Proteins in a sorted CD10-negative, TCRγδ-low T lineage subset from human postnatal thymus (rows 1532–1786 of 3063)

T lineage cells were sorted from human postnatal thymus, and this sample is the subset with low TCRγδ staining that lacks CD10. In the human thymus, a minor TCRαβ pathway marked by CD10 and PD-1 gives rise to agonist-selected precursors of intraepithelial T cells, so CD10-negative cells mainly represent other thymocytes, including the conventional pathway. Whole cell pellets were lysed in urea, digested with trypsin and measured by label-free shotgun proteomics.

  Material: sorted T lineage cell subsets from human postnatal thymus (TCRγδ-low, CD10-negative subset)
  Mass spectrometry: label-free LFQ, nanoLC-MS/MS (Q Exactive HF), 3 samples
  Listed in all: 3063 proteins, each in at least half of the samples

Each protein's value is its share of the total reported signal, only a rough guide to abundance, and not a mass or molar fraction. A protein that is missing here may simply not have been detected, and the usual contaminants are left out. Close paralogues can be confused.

| Gene | Protein | Abundance (ppm) | Found in |
| --- | --- | --- | --- |
| UFC1 | Ubiquitin-fold modifier-conjugating enzyme 1 | 62 | 3/3 |
| GTPBP4 | GTP-binding protein 4 | 62 | 3/3 |
| LIMA1 | LIM domain and actin-binding protein 1 | 62 | 3/3 |
| VBP1 | Prefoldin subunit 3 | 61 | 3/3 |
| ATP1B3 | Sodium/potassium-transporting ATPase subunit beta-3 | 61 | 3/3 |
| HIBADH | 3-hydroxyisobutyrate dehydrogenase, mitochondrial | 61 | 3/3 |
| ERGIC1 | Endoplasmic reticulum-Golgi intermediate compartment protein 1 | 61 | 3/3 |
| SMIM24 | Small integral membrane protein 24 | 61 | 3/3 |
| DCTPP1 | dCTP pyrophosphatase 1 | 61 | 3/3 |
| GGH | Gamma-glutamyl hydrolase | 61 | 3/3 |
| MGMT | Methylated-DNA--protein-cysteine methyltransferase | 61 | 3/3 |
| PRCP | Lysosomal Pro-X carboxypeptidase | 61 | 3/3 |
| SPCS3 | Signal peptidase complex subunit 3 | 61 | 3/3 |
| HDLBP | Vigilin | 60 | 3/3 |
| LYAR | Cell growth-regulating nucleolar protein | 60 | 3/3 |
| NDUFS5 | NADH dehydrogenase [ubiquinone] iron-sulfur protein 5 | 60 | 3/3 |
| STXBP2 | Syntaxin-binding protein 2 | 60 | 3/3 |
| CDKN2AIP | CDKN2A-interacting protein | 60 | 3/3 |
| ATOX1 | Copper transport protein ATOX1 | 60 | 3/3 |
| SNX2 | Sorting nexin-2 | 60 | 3/3 |
| DCAF7 | DDB1- and CUL4-associated factor 7 | 60 | 3/3 |
| SUMO2 | Small ubiquitin-related modifier 2 | 60 | 3/3 |
| SRPRB | Signal recognition particle receptor subunit beta | 60 | 3/3 |
| SRPRA | Signal recognition particle receptor subunit alpha | 60 | 3/3 |
| DRAP1 | Dr1-associated corepressor | 60 | 3/3 |
| PGM2L1 | Glucose 1,6-bisphosphate synthase | 60 | 3/3 |
| PFDN6 | Prefoldin subunit 6 | 60 | 3/3 |
| NFYC | Nuclear transcription factor Y subunit gamma | 60 | 3/3 |
| CREB1 | Cyclic AMP-responsive element-binding protein 1 | 60 | 3/3 |
| DYNC1LI1 | Cytoplasmic dynein 1 light intermediate chain 1 | 60 | 3/3 |
| AGK | Acylglycerol kinase, mitochondrial | 59 | 3/3 |
| PDCD11 | Protein RRP5 homolog | 59 | 3/3 |
| TTC1 | Tetratricopeptide repeat protein 1 | 59 | 3/3 |
| ATAD3A | ATPase family AAA domain-containing protein 3A | 59 | 3/3 |
| CPSF3 | Cleavage and polyadenylation specificity factor subunit 3 | 59 | 3/3 |
| SEC16A | Protein transport protein Sec16A | 59 | 3/3 |
| FKBP2 | Peptidyl-prolyl cis-trans isomerase FKBP2 | 59 | 3/3 |
| PDCD10 | Programmed cell death protein 10 | 59 | 3/3 |
| ERMP1 | Endoplasmic reticulum metallopeptidase 1 | 59 | 3/3 |
| RFC2 | Replication factor C subunit 2 | 59 | 3/3 |
| GRPEL1 | GrpE protein homolog 1, mitochondrial | 59 | 3/3 |
| RTF1 | RNA polymerase-associated protein RTF1 homolog | 58 | 3/3 |
| TRIM21 | E3 ubiquitin-protein ligase TRIM21 | 58 | 3/3 |
| TLE3 | Transducin-like enhancer protein 3 | 58 | 3/3 |
| AKR1C3 | Aldo-keto reductase family 1 member C3 | 58 | 3/3 |
| IGBP1 | Immunoglobulin-binding protein 1 | 58 | 3/3 |
| SRP54 | Signal recognition particle subunit SRP54 | 58 | 3/3 |
| DBR1 | Lariat debranching enzyme | 58 | 3/3 |
| QDPR | Dihydropteridine reductase | 57 | 3/3 |
| ASH2L | Set1/Ash2 histone methyltransferase complex subunit ASH2 | 57 | 3/3 |
| ZMPSTE24 | CAAX prenyl protease 1 homolog | 57 | 3/3 |
| UBE2V1 | Ubiquitin-conjugating enzyme E2 variant 1 | 57 | 3/3 |
| PBRM1 | Protein polybromo-1 | 57 | 3/3 |
| DNAJB1 | DnaJ homolog subfamily B member 1 | 57 | 3/3 |
| ARGLU1 | Arginine and glutamate-rich protein 1 | 57 | 3/3 |
| RNMT | mRNA cap guanine-N(7) methyltransferase | 57 | 3/3 |
| UBA5 | Ubiquitin-like modifier-activating enzyme 5 | 57 | 3/3 |
| POLR2D | DNA-directed RNA polymerase II subunit RPB4 | 57 | 3/3 |
| GNG2 | Guanine nucleotide-binding protein G(I)/G(S)/G(O) subunit gamma-2 | 57 | 3/3 |
| ITPR2 | Inositol 1,4,5-trisphosphate-gated calcium channel ITPR2 | 57 | 3/3 |
| TM9SF3 | Transmembrane 9 superfamily member 3 | 57 | 3/3 |
| NPLOC4 | Nuclear protein localization protein 4 homolog | 57 | 3/3 |
| UBE2M | NEDD8-conjugating enzyme Ubc12 | 56 | 3/3 |
| ICAM3 | Intercellular adhesion molecule 3 | 56 | 3/3 |
| STRBP | Spermatid perinuclear RNA-binding protein | 56 | 3/3 |
| ANKRD28 | Serine/threonine-protein phosphatase 6 regulatory ankyrin repeat subunit A | 56 | 3/3 |
| BUD31 | Protein BUD31 homolog | 56 | 3/3 |
| BCAT1 | Branched-chain-amino-acid aminotransferase, cytosolic | 56 | 2/3 |
| RNF20 | E3 ubiquitin-protein ligase BRE1A | 56 | 3/3 |
| FNTA | Protein farnesyltransferase/geranylgeranyltransferase type-1 subunit alpha | 56 | 3/3 |
| SLC25A20 | Mitochondrial carnitine/acylcarnitine carrier protein | 56 | 3/3 |
| ACSS1 | Acetyl-coenzyme A synthetase 2-like, mitochondrial | 56 | 3/3 |
| GPX4 | Phospholipid hydroperoxide glutathione peroxidase GPX4 | 56 | 3/3 |
| JPT2 | Jupiter microtubule associated homolog 2 | 56 | 3/3 |
| GNPDA1 | Glucosamine-6-phosphate deaminase 1 | 56 | 3/3 |
| GON7 | EKC/KEOPS complex subunit GON7 | 56 | 3/3 |
| HMGN3 | High mobility group nucleosome-binding domain-containing protein 3 | 56 | 3/3 |
| MSI2 | RNA-binding protein Musashi homolog 2 | 55 | 3/3 |
| CLINT1 | Clathrin interactor 1 | 55 | 3/3 |
| HEXB | Beta-hexosaminidase subunit beta | 55 | 3/3 |
| CD48 | CD48 antigen | 55 | 3/3 |
| ACADS | Short-chain specific acyl-CoA dehydrogenase, mitochondrial | 55 | 3/3 |
| PARVG | Gamma-parvin | 55 | 3/3 |
| THOC6 | THO complex subunit 6 | 55 | 3/3 |
| CSTF2 | Cleavage stimulation factor subunit 2 | 55 | 3/3 |
| SQOR | Sulfide:quinone oxidoreductase, mitochondrial | 55 | 3/3 |
| IFT25 | Intraflagellar transport protein 25 homolog | 55 | 3/3 |
| MRTO4 | mRNA turnover protein 4 homolog | 55 | 3/3 |
| TERF2 | Telomeric repeat-binding factor 2 | 55 | 3/3 |
| GATAD2A | Transcriptional repressor p66-alpha | 55 | 3/3 |
| RABEP1 | Rab GTPase-binding effector protein 1 | 55 | 3/3 |
| BRCC3 | Lys-63-specific deubiquitinase BRCC36 | 54 | 3/3 |
| MESD | LRP chaperone MESD | 54 | 3/3 |
| STIM1 | Stromal interaction molecule 1 | 54 | 3/3 |
| SAMM50 | Sorting and assembly machinery component 50 homolog | 54 | 3/3 |
| UHRF1 | E3 ubiquitin-protein ligase UHRF1 | 54 | 3/3 |
| ZFR | Zinc finger RNA-binding protein | 54 | 3/3 |
| DTYMK | Thymidylate kinase | 54 | 3/3 |
| MYBBP1A | Myb-binding protein 1A | 54 | 3/3 |
| GYG1 | Glycogenin-1 | 54 | 3/3 |
| AIMP1 | Aminoacyl tRNA synthase complex-interacting multifunctional protein 1 | 54 | 3/3 |
| PSMB10 | Proteasome subunit beta type-10 | 54 | 3/3 |
| ZNF638 | Zinc finger protein 638 | 54 | 3/3 |
| UBR7 | Putative E3 ubiquitin-protein ligase UBR7 | 54 | 3/3 |
| VAMP8 | Vesicle-associated membrane protein 8 | 54 | 3/3 |
| NUP88 | Nuclear pore complex protein Nup88 | 54 | 3/3 |
| HEXA | Beta-hexosaminidase subunit alpha | 54 | 3/3 |
| TRBC1 | T cell receptor beta constant 1 | 54 | 3/3 |
| NRF1 | Nuclear respiratory factor 1 | 53 | 3/3 |
| PPP5C | Serine/threonine-protein phosphatase 5 | 53 | 3/3 |
| SAMD9 | Sterile alpha motif domain-containing protein 9 | 53 | 3/3 |
| NEK9 | Serine/threonine-protein kinase Nek9 | 53 | 3/3 |
| SMC2 | Structural maintenance of chromosomes protein 2 | 53 | 3/3 |
| MARCKS | Myristoylated alanine-rich C-kinase substrate | 53 | 3/3 |
| NDUFA7 | NADH dehydrogenase [ubiquinone] 1 alpha subcomplex subunit 7 | 53 | 3/3 |
| DIDO1 | Death-inducer obliterator 1 | 53 | 3/3 |
| NUP85 | Nuclear pore complex protein Nup85 | 53 | 3/3 |
| UBE2L6 | Ubiquitin/ISG15-conjugating enzyme E2 L6 | 53 | 3/3 |
| SLC25A12 | Electrogenic aspartate/glutamate antiporter SLC25A12, mitochondrial | 53 | 3/3 |
| MX2 | Interferon-induced GTP-binding protein Mx2 | 52 | 3/3 |
| MBD2 | Methyl-CpG-binding domain protein 2 | 52 | 3/3 |
| PPME1 | Protein phosphatase methylesterase 1 | 52 | 3/3 |
| THOC1 | THO complex subunit 1 | 52 | 3/3 |
| ARPC1A | Actin-related protein 2/3 complex subunit 1A | 52 | 3/3 |
| SCFD1 | Sec1 family domain-containing protein 1 | 52 | 3/3 |
| IKBKG | NF-kappa-B essential modulator | 52 | 3/3 |
| GMIP | GEM-interacting protein | 52 | 3/3 |
| CKAP5 | Cytoskeleton-associated protein 5 | 52 | 3/3 |
| LMAN1 | Protein ERGIC-53 | 52 | 3/3 |
| ANKFY1 | Rabankyrin-5 | 52 | 3/3 |
| IDH3G | Isocitrate dehydrogenase [NAD] subunit gamma, mitochondrial | 52 | 3/3 |
| STT3B | Dolichyl-diphosphooligosaccharide--protein glycosyltransferase subunit STT3B | 51 | 3/3 |
| PITHD1 | PITH domain-containing protein 1 | 51 | 3/3 |
| PQBP1 | Polyglutamine-binding protein 1 | 51 | 3/3 |
| RTN4 | Reticulon-4 | 51 | 3/3 |
| GSTM1/GSTM4 | Glutathione S-transferase Mu 1 | 51 | 3/3 |
| KPNA1 | Importin subunit alpha-5 | 51 | 3/3 |
| TMED7 | Transmembrane emp24 domain-containing protein 7 | 51 | 3/3 |
| GCHFR | GTP cyclohydrolase 1 feedback regulatory protein | 51 | 3/3 |
| YY1 | Transcriptional repressor protein YY1 | 51 | 3/3 |
| IPO4 | Importin-4 | 51 | 3/3 |
| GNAI3 | Guanine nucleotide-binding protein G(i) subunit alpha-3 | 51 | 3/3 |
| FTO | Alpha-ketoglutarate-dependent dioxygenase FTO | 51 | 3/3 |
| NDUFB11 | NADH dehydrogenase [ubiquinone] 1 beta subcomplex subunit 11, mitochondrial | 51 | 3/3 |
| ATP5MF | ATP synthase F(0) complex subunit f, mitochondrial | 51 | 3/3 |
| MAD1L1 | Mitotic spindle assembly checkpoint protein MAD1 | 50 | 3/3 |
| KDM1A | Lysine-specific histone demethylase 1A | 50 | 3/3 |
| NIT1 | Deaminated glutathione amidase | 50 | 3/3 |
| GRSF1 | G-rich sequence factor 1 | 50 | 3/3 |
| CRNKL1 | Crooked neck-like protein 1 | 50 | 3/3 |
| EPS15 | Epidermal growth factor receptor substrate 15 | 50 | 3/3 |
| DYNLL1 | Dynein light chain 1, cytoplasmic | 50 | 3/3 |
| PHF6 | PHD finger protein 6 | 50 | 3/3 |
| KIF2A | Kinesin-like protein KIF2A | 50 | 3/3 |
| SEC23IP | SEC23-interacting protein | 50 | 3/3 |
| PRKAA1 | 5'-AMP-activated protein kinase catalytic subunit alpha-1 | 50 | 3/3 |
| ATP5F1D | ATP synthase F(1) complex subunit delta, mitochondrial | 50 | 3/3 |
| CMAS | N-acylneuraminate cytidylyltransferase | 50 | 3/3 |
| ACOT2 | Acyl-coenzyme A thioesterase 2, mitochondrial | 50 | 3/3 |
| NDUFB9 | NADH dehydrogenase [ubiquinone] 1 beta subcomplex subunit 9 | 50 | 3/3 |
| MBD3 | Methyl-CpG-binding domain protein 3 | 50 | 3/3 |
| RAB3GAP1 | Rab3 GTPase-activating protein catalytic subunit | 50 | 3/3 |
| SLIRP | SRA stem-loop-interacting RNA-binding protein, mitochondrial | 50 | 3/3 |
| ARF6 | ADP-ribosylation factor 6 | 50 | 3/3 |
| RIC8A | Chaperone Ric-8A | 49 | 3/3 |
| MAP4K4/MINK1 | Mitogen-activated protein kinase kinase kinase kinase 4 | 49 | 3/3 |
| AKAP8L | A-kinase anchor protein 8-like | 49 | 3/3 |
| SNRPE | Small nuclear ribonucleoprotein E | 49 | 3/3 |
| PACSIN2 | Protein kinase C and casein kinase substrate in neurons protein 2 | 49 | 3/3 |
| LEO1 | RNA polymerase-associated protein LEO1 | 49 | 3/3 |
| KRR1 | KRR1 small subunit processome component homolog | 49 | 3/3 |
| VPS29 | Vacuolar protein sorting-associated protein 29 | 49 | 3/3 |
| PPWD1 | Peptidylprolyl isomerase domain and WD repeat-containing protein 1 | 49 | 3/3 |
| NUDT2 | Bis(5'-nucleosyl)-tetraphosphatase [asymmetrical] | 49 | 3/3 |
| DDRGK1 | DDRGK domain-containing protein 1 | 49 | 3/3 |
| FAF2 | FAS-associated factor 2 | 49 | 3/3 |
| CARS1 | Cysteine--tRNA ligase, cytoplasmic | 49 | 3/3 |
| SMARCB1 | SWI/SNF-related matrix-associated actin-dependent regulator of chromatin subfamily B member 1 | 49 | 3/3 |
| USP15 | Ubiquitin carboxyl-terminal hydrolase 15 | 49 | 3/3 |
| SHMT1 | Serine hydroxymethyltransferase, cytosolic | 49 | 3/3 |
| IDE | Insulin-degrading enzyme | 49 | 3/3 |
| BRIX1 | Ribosome biogenesis protein BRX1 homolog | 49 | 3/3 |
| NOP10 | H/ACA ribonucleoprotein complex subunit 3 | 49 | 2/3 |
| FAM114A2 | Protein FAM114A2 | 49 | 3/3 |
| ARF4 | ADP-ribosylation factor 4 | 49 | 3/3 |
| PPID | Peptidyl-prolyl cis-trans isomerase D | 48 | 3/3 |
| ATG3 | Ubiquitin-like-conjugating enzyme ATG3 | 48 | 3/3 |
| MANF | Mesencephalic astrocyte-derived neurotrophic factor | 48 | 3/3 |
| EML2 | Echinoderm microtubule-associated protein-like 2 | 48 | 3/3 |
| ZC3H15 | Zinc finger CCCH domain-containing protein 15 | 48 | 3/3 |
| BCAT2 | Branched-chain-amino-acid aminotransferase, mitochondrial | 48 | 3/3 |
| YTHDF2 | YTH domain-containing family protein 2 | 48 | 3/3 |
| CHMP5 | Charged multivesicular body protein 5 | 48 | 3/3 |
| IDH1 | Isocitrate dehydrogenase [NADP] cytoplasmic | 48 | 3/3 |
| CTR9 | RNA polymerase-associated protein CTR9 homolog | 48 | 3/3 |
| METTL3 | N(6)-adenosine-methyltransferase catalytic subunit METTL3 | 48 | 3/3 |
| RELA | Transcription factor p65 | 48 | 3/3 |
| DENR | Density-regulated protein | 47 | 3/3 |
| CD247 | T-cell surface glycoprotein CD3 zeta chain | 47 | 3/3 |
| CHMP4A | Charged multivesicular body protein 4a | 47 | 3/3 |
| DDX24 | ATP-dependent RNA helicase DDX24 | 47 | 3/3 |
| PCIF1 | mRNA (2'-O-methyladenosine-N(6)-)-methyltransferase | 47 | 3/3 |
| ATP5MG | ATP synthase F(0) complex subunit g, mitochondrial | 47 | 3/3 |
| TOX | Thymocyte selection-associated high mobility group box protein TOX | 47 | 3/3 |
| PDE12 | 2',5'-phosphodiesterase 12 | 47 | 3/3 |
| HSD17B4 | Peroxisomal multifunctional enzyme type 2 | 47 | 3/3 |
| ZC3H13 | Zinc finger CCCH domain-containing protein 13 | 47 | 3/3 |
| QRICH1 | Transcriptional regulator QRICH1 | 47 | 3/3 |
| UBASH3B | Ubiquitin-associated and SH3 domain-containing protein B | 47 | 2/3 |
| TRRAP | Transformation/transcription domain-associated protein | 47 | 3/3 |
| KIAA1143 | Uncharacterized protein KIAA1143 | 47 | 3/3 |
| PGRMC1 | Membrane-associated progesterone receptor component 1 | 46 | 3/3 |
| YTHDC1 | YTH domain-containing protein 1 | 46 | 3/3 |
| DDX55 | ATP-dependent RNA helicase DDX55 | 46 | 2/3 |
| ERAP2 | Endoplasmic reticulum aminopeptidase 2 | 46 | 3/3 |
| DOCK11 | Dedicator of cytokinesis protein 11 | 46 | 3/3 |
| CYB5A | Cytochrome b5 | 46 | 3/3 |
| CBR1 | Carbonyl reductase [NADPH] 1 | 46 | 3/3 |
| ITPA | Inosine triphosphate pyrophosphatase | 46 | 3/3 |
| ACBD3 | Golgi resident protein GCP60 | 46 | 3/3 |
| AKT1 | RAC-alpha serine/threonine-protein kinase | 46 | 3/3 |
| NIPSNAP3A | Protein NipSnap homolog 3A | 46 | 3/3 |
| USP24 | Ubiquitin carboxyl-terminal hydrolase 24 | 46 | 3/3 |
| CUL4A | Cullin-4A | 46 | 3/3 |
| EIF2A | Eukaryotic translation initiation factor 2A | 46 | 3/3 |
| STK24 | Serine/threonine-protein kinase 24 | 46 | 3/3 |
| AP1M1 | AP-1 complex subunit mu-1 | 46 | 3/3 |
| CDKN1B | Cyclin-dependent kinase inhibitor 1B | 45 | 3/3 |
| HLA-DRA | HLA class II histocompatibility antigen, DR alpha chain | 45 | 3/3 |
| ZCCHC8 | Zinc finger CCHC domain-containing protein 8 | 45 | 3/3 |
| RING1 | E3 ubiquitin-protein ligase RING1 | 45 | 3/3 |
| HDDC2 | 5'-deoxynucleotidase HDDC2 | 45 | 3/3 |
| TNPO2 | Transportin-2 | 45 | 3/3 |
| TRIR | Telomerase RNA component interacting RNase | 45 | 3/3 |
| ARMT1 | Damage-control phosphatase ARMT1 | 45 | 3/3 |
| HGS | Hepatocyte growth factor-regulated tyrosine kinase substrate | 45 | 3/3 |
| CROCC | Rootletin | 45 | 3/3 |
| ENY2 | Transcription and mRNA export factor ENY2 | 45 | 3/3 |
| HSD17B12 | Very-long-chain 3-oxoacyl-CoA reductase | 45 | 3/3 |
| LAMTOR3 | Ragulator complex protein LAMTOR3 | 45 | 3/3 |
| H1-1 | Histone H1.1 | 45 | 3/3 |
| DCXR | L-xylulose reductase | 45 | 3/3 |
| PES1 | Pescadillo homolog | 45 | 3/3 |
| ARHGAP17 | Rho GTPase-activating protein 17 | 45 | 3/3 |
| LSM14A | Protein LSM14 homolog A | 45 | 3/3 |
| ARHGAP30 | Rho GTPase-activating protein 30 | 45 | 3/3 |
| THOC3 | THO complex subunit 3 | 45 | 3/3 |
| PMPCA | Mitochondrial-processing peptidase subunit alpha | 45 | 3/3 |
| RBM15 | RNA-binding protein 15 | 44 | 3/3 |
| EIF2AK2 | Interferon-induced, double-stranded RNA-activated protein kinase | 44 | 3/3 |
| FGD3 | FYVE, RhoGEF and PH domain-containing protein 3 | 44 | 3/3 |
| ARHGEF18 | Rho guanine nucleotide exchange factor 18 | 44 | 3/3 |
| MOB4 | MOB-like protein phocein | 44 | 3/3 |
| CHCHD4 | Mitochondrial intermembrane space import and assembly protein 40 | 44 | 3/3 |
| DPP4 | Dipeptidyl peptidase 4 | 44 | 2/3 |